# Mus musculus Stmn2 Stathmin-2

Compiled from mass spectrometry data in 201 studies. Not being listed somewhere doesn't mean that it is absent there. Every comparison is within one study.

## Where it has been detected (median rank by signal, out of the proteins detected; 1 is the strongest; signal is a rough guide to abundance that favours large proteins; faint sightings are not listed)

- thymus; #240 of 8000 (1 study)
- embryonic cerebral cortex; #300 of 6200 (2 studies, 49 to 560)
- J774A.1 cells; #340 of 5900 (1 study)
- primary neurons; #520 of 9200 (1 study)
- femur; #520 of 6200 (1 study)
- cortical cultures; #500 of 4200 (1 study)
- RAW264.7 cells; #620 of 5700 (2 studies, 390 to 850)
- immortalized bone marrow-derived macrophages; #590 of 4900 (2 studies, 470 to 710)
- IMG microglial cells; #780 of 8100 (1 study)
- Neuro-2a cells; #660 of 5200 (4 studies, 290 to 1200)
- dentate gyrus; #560 of 3800 (2 studies, 310 to 810)
- pelvis; #770 of 6100 (1 study)
- cortical cultures (Mus musculus with Human alphaherpesvirus 1); #630 of 4100 (1 study)
- neocortex; #760 of 5100 (1 study)
- astrocytes; #850 of 6200 (1 study)
- embryonic stem cells; #810 of 5000 (24 studies, middle half 430 to 1700)
- peripheral nerve; #630 of 2900 (1 study)
- forearm bone; #950 of 6400 (1 study)
- cortical neurons; #840 of 4900 (9 studies, middle half 98 to 1700)
- sciatic nerve; #980 of 6400 (5 studies, 540 to 3000)
- cerebrospinal fluid; #570 of 2200 (1 study)
- tail tendon; #720 of 2300 (1 study)
- dentate gyrus granule cell layer; #960 of 3700 (1 study)
- pluripotent stem cells; #1400 of 7000 (1 study)
- intestine; #1500 of 7800 (2 studies, 870 to 2100)
- striatum; #1300 of 5700 (5 studies, 1100 to 2400)
- cortex; #1300 of 5400 (2 studies, 1200 to 1400)
- olfactory bulb; #1300 of 5200 (2 studies)
- Th17 cells; #1000 of 3100 (1 study)
- neuroblastoma tumor; #1700 of 8200 (2 studies, 520 to 2800)
- midbrain; #1300 of 5100 (1 study)
- cortico-hippocampal neurons; #1200 of 3800 (1 study)
- hippocampal neurons; #1600 of 7300 (2 studies, 1500 to 1800)
- C2C12 cells; #1600 of 7200 (1 study)
- brain; #1500 of 5900 (28 studies, middle half 760 to 2600)
- kidney glomerulus; #2000 of 8800 (1 study)
- Purkinje cells; #1100 of 2600 (1 study)
- reticulocytes; #1000 of 2000 (1 study)
- cortical neurons (Mus musculus with West Nile virus); #1600 of 4800 (1 study)
- embryonic fibroblasts; #1900 of 6400 (7 studies, 570 to 2100)
- alveolar macrophages; #1500 of 4000 (1 study)
- hippocampal graft (Homo sapiens with Mus musculus); #2100 of 7600 (1 study)
- cerebellum; #1900 of 6300 (6 studies, 310 to 4000)
- ventral tegmental area; #1300 of 3200 (1 study)
- glomerulus; #2000 of 7200 (2 studies, 1400 to 2700)
- hippocampal CA pyramidal cell layer; #1500 of 3800 (1 study)
- cultured hippocampal neurons; #1700 of 4400 (1 study)
- cerebral cortex; #2100 of 6500 (10 studies, middle half 990 to 3200)
- gastruloids; #1900 of 5000 (1 study)
- lung tumor; #1800 of 4400 (1 study)
- 4-cell embryo; #1200 of 2000 (1 study)
- dorsal root ganglion; #2400 of 7900 (3 studies, 350 to 3700)
- hippocampus; #2100 of 5800 (17 studies, middle half 1200 to 3100)
- colon epithelial cells; #1700 of 3900 (2 studies, 1400 to 2000)
- skin fibroblasts; #2100 of 5400 (1 study)
- calvaria; #2000 of 4600 (1 study)
- forebrain; #2600 of 7600 (1 study)
- CGR8 cells; #2400 of 6000 (1 study)
- spleen; #2600 of 6800 (4 studies, 1400 to 4500)
- 8-cell embryo; #1600 of 2400 (1 study)
- neural stem cells; #2500 of 6000 (2 studies, 330 to 4700)
- cortical GFP-negative cells; #2100 of 3900 (2 studies, 1200 to 2900)
- colon (Mus musculus with Citrobacter rodentium); #2300 of 4700 (1 study)
- skeletal muscle; #2000 of 3700 (1 study)
- mixed forebrain culture; #2000 of 3300 (1 study)
- stomach; #3000 of 7700 (2 studies, 1500 to 4600)
- large intestine; #3000 of 7300 (1 study)
- hypothalamus; #2700 of 5500 (4 studies, 1400 to 3300)
- bone marrow-derived macrophages; #3000 of 6600 (2 studies, 260 to 5700)
- prefrontal cortex; #2800 of 5700 (2 studies, 2200 to 3400)
- C2C12 myotubes; #2800 of 5400 (2 studies, 1700 to 3900)
- mast cells; #3200 of 6600 (1 study)
- spinal cord; #3000 of 5300 (2 studies, 2200 to 3700)
- liver; #3100 of 5700 (7 studies, 2300 to 4400)
- testis; #3600 of 7500 (2 studies, 3000 to 4200)
- glomeruli; #4200 of 9700 (1 study)
- cortical astrocytes; #3500 of 6500 (1 study)
- kidney; #3300 of 5900 (2 studies, 2700 to 3900)
- thalamus; #4600 of 8800 (1 study)
- embryo head; #4500 of 7400 (1 study)

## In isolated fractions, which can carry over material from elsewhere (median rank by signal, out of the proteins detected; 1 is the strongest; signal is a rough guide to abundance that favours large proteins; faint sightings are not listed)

- cortical neuron neurites, neurites; #160 of 4500 (1 study)
- cortical cultures, culture medium (Mus musculus with Human alphaherpesvirus 1); #150 of 2600 (1 study)
- cortical neuron soma, soma; #280 of 5800 (1 study)
- cortical cultures, culture medium; #190 of 2500 (1 study)
- inferior colliculus, synaptosome-enriched P2 fraction; #450 of 4700 (1 study)
- astrocytes, culture medium; #520 of 3400 (1 study)
- bone marrow neutrophils, neutrophil extracellular traps; #630 of 4600 (1 study)
- C2C12 cells, cytoplasm; #800 of 6900 (1 study)
- frontal cortex, synaptosomes; #640 of 3100 (1 study)
- striatum, synaptosomes; #1100 of 7800 (1 study)
- neocortex, 80S ribosomes; #610 of 2200 (1 study)
- bone marrow neutrophils, neutrophil extracellular traps (Mus musculus with SFTS virus); #920 of 4200 (1 study)
- embryonic stem cells, chromatin; #2100 of 7900 (1 study)

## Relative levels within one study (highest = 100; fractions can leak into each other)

- BV-2 cells 100, microglia 39
- brain 100, liver 26, kidney 26
- brain 100, large intestine 23, stomach 13, gonadal adipose tissue 12, down to liver 5
- dorsal root ganglion 100, sciatic nerve 68, dorsal spinal cord 38

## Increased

- anti-CD40 (40 h) vs naive [B cells purified from lymph nodes of adult C57BL/6 mice]: 4.2-fold (n=3)
- anti-CD40 + IL-4 (40 h) vs naive [B cells purified from lymph nodes of adult C57BL/6 mice]: 5.3-fold (n=3)
- anti-IgM (40 h) vs naive [B cells purified from lymph nodes of adult C57BL/6 mice]: 14-fold (n=3)
- anti-IgM + anti-CD40 (40 h) vs naive [B cells purified from lymph nodes of adult C57BL/6 mice]: 11-fold (n=3); this study has 2 more such comparisons
- Compound 27 Elovl1 inhibitor (7 days) vs vehicle [membrane fraction of bone marrow cells from INR leukemic mice co-cultured with bone marrow endothelial cells]: 2.1-fold (n=3)
- spared nerve injury vs sham, 7 days after surgery [L3-5 dorsal root ganglia of 12-week-old male mice]: 1.5-fold (n=6)
- spared nerve injury vs sham, 10 days after surgery [L3-5 dorsal root ganglia of 12-week-old female mice]: 1.5-fold (n=6)
- day 3 vs day 0 of reprogramming, CYLD-deficient [mouse embryonic fibroblasts and early iPSC colonies during reprogramming with Yamanaka factors]: 9.2-fold (n=3)
- 24 h of epiblast-like cell induction vs untreated [mouse embryonic stem cells (E14TG2a) differentiated towards epiblast-like cells]: 1.6-fold (n=4)
- serum/LIF steady state vs 2iL ground state [mouse E14Tg2a embryonic stem cells]: 6.2-fold (n=3)
- epiblast-like stem cells (72 h) vs 2iL ground state [mouse E14Tg2a embryonic stem cells]: 2-fold (n=3)
- 2iL to serum/LIF for 1 day vs 2iL [mouse E14Tg2a embryonic stem cells]: 1.9-fold (n=3)
- 2iL to serum/LIF for 3 days vs 2iL [mouse E14Tg2a embryonic stem cells]: 3.8-fold (n=3); this study has 2 more such comparisons
- NOD vs B6 strain background [mouse embryonic stem cell lines cultured in 2i medium without feeders]: 1.4-fold (n=9)
- Lsd1 knockout vs wild type [mouse CCE embryonic stem cells]: 1.6-fold (n=4)
- liver-specific Uox knockout vs control [kidney of mice with hepatocyte-specific Uox deletion and control mice]: 2.3-fold (n=6)
- HCC recurrence vs no recurrence [distant normal liver tissue of mice with hepatocellular carcinoma]: 2.9-fold (n=7)
- IL-4 vs untreated [cultured primary mouse mast cells]: 3.8-fold (n=4)
- IgE and IL-4 vs untreated [cultured primary mouse mast cells]: 3.8-fold (n=4)
- IgE and IL-33 vs untreated [cultured primary mouse mast cells]: 2-fold (n=4)
- IL-4 and IL-33 vs untreated [cultured primary mouse mast cells]: 5.8-fold (n=4)
- IgE, IL-4 and IL-33 vs untreated [cultured primary mouse mast cells]: 5.3-fold (n=4)
- E15.5 vs E14 [neocortex lysate of CD-1 mice]: 2-fold (n=3)
- P0 vs E17 [neocortex lysate of CD-1 mice]: 2.2-fold (n=3)
- E17 vs E15.5 [polysome fraction from neocortex of CD-1 mice]: 2.3-fold (n=3)
- Pkp2 conditional knockout vs control [right ventricle of mice]: 1.6-fold (n=5)
- spared nerve injury vs sham surgery, 7 days after [sciatic nerve of 12-week-old female mice]: 2.6-fold (n=6)
- spared nerve injury vs sham surgery, 7 days after [sciatic nerve of 4-week-old female mice]: 3.4-fold (n=6)
- spared nerve injury vs sham surgery, 14 days after [sciatic nerve of 4-week-old female mice]: 2.9-fold (n=5)
- spared nerve injury vs sham surgery, 7 days after [sciatic nerve of 12-week-old male mice]: 3-fold (n=6); this study has 2 more such comparisons

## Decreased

- FOXO inhibitor vs none, both under mTOR inhibitor for 2 days [single pre-implantation mouse embryos]: 1.7-fold (n=5)
- 4 weeks vs 1 week of age [brain of C57BL/6J mice]: 5.8-fold (n=9)
- FOXK1 overexpression vs empty vector, both activated with CD3/CD28 for 48 h [primary CD4+ T cells from mice transduced with a Foxk1 vector vs primary CD4+ T cells from mice transduced with an empty vector]: 1.8-fold (n=4)
- CD3/CD28 activation for 24 h vs non-stimulated, empty vector [primary CD4+ T cells from mice transduced with an empty vector]: 3.2-fold (n=4)
- CD3/CD28 activation for 48 h vs non-stimulated, empty vector [primary CD4+ T cells from mice transduced with an empty vector]: 4.3-fold (n=4)
- CYLD-deficient vs wild-type, day 3 of reprogramming [mouse embryonic fibroblasts and early iPSC colonies during reprogramming with Yamanaka factors]: 2.7-fold (n=3)
- CYLD-deficient vs wild-type, day 4 of reprogramming [mouse embryonic fibroblasts and early iPSC colonies during reprogramming with Yamanaka factors]: 3-fold (n=3)
- 2i + LIF medium vs serum + LIF medium [46C mouse embryonic stem cells]: 1.8-fold (n=2)
- wild-type LSD1 rescue vs Lsd1 knockout [mouse CCE embryonic stem cells]: 1.5-fold (n=4)
- epiblast-like cells (48 h differentiation) vs naive embryonic stem cells, both wild type [epiblast-like cells differentiated for 48 h from mouse J1 embryonic stem cells vs naive mouse J1 embryonic stem cells cultured in 2i/LIF]: 2.4-fold (n=3)
- 48 h vs 0 h [mouse embryonic stem cell-derived gastruloids]: 1.7-fold (n=3)
- 72 h vs 0 h [mouse embryonic stem cell-derived gastruloids]: 1.8-fold (n=3)
- 96 h vs 0 h [mouse embryonic stem cell-derived gastruloids]: 2.3-fold (n=3)
- 120 h vs 0 h [mouse embryonic stem cell-derived gastruloids]: 3.2-fold (n=3)
- hypoxia (10% O2) 24 h vs normoxia [mouse HL-1 cardiomyocyte cells]: 6.5-fold (n=3)
- LPS (24 h) vs untreated, in Kdm5b knockout cells [immortalized adult-derived mouse microglial (IMG) cells]: 1.7-fold (n=3)
- 4 weeks vs 1 week of age [kidney of C57BL/6J mice]: 4.5-fold (n=10)
- 4 weeks vs 1 week of age [liver of C57BL/6J mice]: 2.4-fold (n=10)
- 24 h 2D culture of primary hepatocytes vs whole liver [primary hepatocytes isolated from liver of adult male C57BL/6NTac mice and 2D-cultured vs liver of adult male C57BL/6NTac mice]: 4.5-fold (n=8)
- Maea conditional knockout vs wild type [sorted blood reticulocytes of mice]: 1.3-fold (n=3)
- Ube2h conditional knockout (Vav1-Cre) vs wild type [sorted blood reticulocytes of mice]: 1.3-fold (n=3)
- Maea conditional knockout (Vav1-Cre) vs wild type [sorted blood reticulocytes of mice]: 1.4-fold (n=2)
- imiquimod with vehicle gel vs vehicle gel only [back skin of adult mice]: 2.9-fold (n=6)
- dietary restriction vs ad libitum feeding [small intestinal crypts of young mice]: 1.7-fold (n=4)
- 8 weeks vs 4 weeks of age [spleen of C57BL/6J mice]: 1.9-fold (n=10)

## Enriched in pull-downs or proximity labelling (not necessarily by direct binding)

- TH-Cre;Rosa26-TurboID biotinylated-protein pull-down vs wild-type without TurboID [streptavidin pull-downs from brainstem of adult mice]: 2.1-fold (n=3)
- TUBA4A pull-down vs GFP alone [affinity pull-downs from cultured mouse cells]: 530-fold (n=8)
- C15-TurboID proximity labeling vs 802-TurboID control [streptavidin pull-downs from mouse cells expressing ectromelia virus C15 protein constructs]: 2.2-fold (n=5)
- full-length ZFP57-TurboID pull-down vs TurboID alone [streptavidin pull-downs of biotinylated proteins from nuclei of mouse embryonic stem cells]: 2.2-fold (n=4)
- MBD3-3xFLAG pull-down vs untagged control pull-down [anti-FLAG pull-downs from nuclear extract of mouse epiblast stem cells]: quantified only in MBD3-FLAG (n=3)
- APEX2 labeling vs APEX2-negative control [streptavidin pull-downs from medial forebrain bundle of adult mice with APEX2 expressed in dopaminergic neurons]: quantified only in MFB APEX2 (n=4)
- APEX2 labeling vs APEX2-negative control [streptavidin pull-downs from striatum of adult mice with APEX2 expressed in dopaminergic neurons]: quantified only in Str APEX2 (n=4)

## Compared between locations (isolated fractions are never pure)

- brain capillary fraction vs whole brain lysate [Mus musculus]: 12-fold lower (n=4)
- GFP-positive interneurons vs GFP-negative cells, both from sham mice [Mus musculus]: 1.9-fold higher (n=6)
- dorsal spinal cord vs dorsal root ganglia [Mus musculus]: 2.5-fold lower (n=6)
- kidney vs brain [Mus musculus]: 3.9-fold lower (n=2)
- Lgr5-high cells vs Lgr5-low cells [Mus musculus]: 3-fold higher (n=12)
- liver vs brain [Mus musculus]: 3.9-fold lower (n=2)
- nucleus vs whole cell input [mouse neural stem cells]: 1.6-fold lower (n=4)